**Saccharomyces cerevisiae Probable diacetyl reductase [(R)-acetoin forming] 2 (BDH2)**

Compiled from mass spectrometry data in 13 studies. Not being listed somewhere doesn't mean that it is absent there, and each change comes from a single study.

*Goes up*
- Saccharomyces cerevisiae cultures (total lysate); 42 °C for 30 min vs 25 °C: quantified only in 42 °C (n=3)
- Saccharomyces cerevisiae cells grown in synthetic complete glucose medium; ups1Δ vs wild type: 1.9x (n=4)
- Saccharomyces cerevisiae BY4741 cells; 2 h glycerol at 37°C vs glucose, wild type: 15x (n=4)
- clarified lysate of Saccharomyces cerevisiae BY4742 cells from log-phase culture; desiccated and rehydrated soluble fraction vs total lysate: 1.8x (n=3)
- whole-cell lysates of W303 yeast expressing V5-Pdr3; PSD1 overexpression import stress vs no stress: 4.8x (n=3)
- haploid Saccharomyces cerevisiae cells grown in SCD medium; glucose starvation in SC medium for 20 h vs exponential growth in glucose medium: 5.1x (n=4)
- haploid Saccharomyces cerevisiae cells grown in SCD medium; prior heat shock vs no heat shock, 1 h glucose starvation: 3x (n=4)
- haploid Saccharomyces cerevisiae cells grown in SCD medium; prior heat shock vs no heat shock, 20 h glucose starvation with antimycin A: 2.8x (n=4)

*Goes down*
- Saccharomyces cerevisiae P1 strain colonies grown 4 days on GMA medium; whi2 deletion vs wild type: 1.6x (n=3)
- Saccharomyces cerevisiae P1 strain colonies grown 4 days on GMA medium; psr1 psr2 double deletion vs wild type: 1.7x (n=3)
- Saccharomyces cerevisiae cells; 2 h recovery vs YPE growth, wild type: 2.2x (n=3)
- Saccharomyces cerevisiae W303-derived yeast cells; pho81 deletion vs wild type, both under phosphate starvation: 2.6x (n=3)
- Saccharomyces cerevisiae W303-derived yeast cells; atg13 pho81 double deletion vs wild type, both under phosphate starvation: 2.3x (n=3)
- Saccharomyces cerevisiae W303-derived yeast cells; atg13 deletion vs wild type, both under nitrogen starvation: 1.8x (n=3)
- Saccharomyces cerevisiae W303-derived yeast cells; atg13 pho81 double deletion vs wild type, both under nitrogen starvation: 1.9x (n=3)
- whole-cell lysates of W303 yeast expressing V5-Pdr3; Su9 presequence-Mge1 vs native Mge1, both under PSD1 overexpression stress: 1.9x (n=3)
- whole cells of Saccharomyces cerevisiae strain BY4741; oleate vs glucose as carbon source: 2.8x (n=4)
- haploid Saccharomyces cerevisiae cells grown in SCD medium; antimycin A vs no antimycin A, 20 h glucose starvation: 5.3x (n=4)

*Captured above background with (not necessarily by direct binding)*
- cobalt-affinity pull-downs from UV-irradiated Saccharomyces cerevisiae W303 cells; His-Hsp90-Bpa pull-down vs untagged strain pull-down: quantified only in Hsp90-Bpa (n=3)
- anti-GFP pull-downs from phosphate-starved Saccharomyces cerevisiae cells; GFP-Atg11 pull-down vs GFP alone: 7.7x (n=4)

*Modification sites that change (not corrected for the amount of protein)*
- S112 phosphorylation (P39713): Saccharomyces cerevisiae cells grown in synthetic dextrose complete medium; rapamycin for 1 h vs untreated, in npr1 deletion cells: 5.4x higher (n=3)
- S408 phosphorylation (P39713): Saccharomyces cerevisiae cells grown in synthetic dextrose complete medium; rapamycin for 1 h vs untreated, in npr1 deletion cells: 8.8x higher (n=3)
- S408 phosphorylation (P39713): Saccharomyces cerevisiae wild-type cells grown in synthetic dextrose complete medium; nitrogen starvation vs exponential growth, wild type: 1.8x higher (n=6)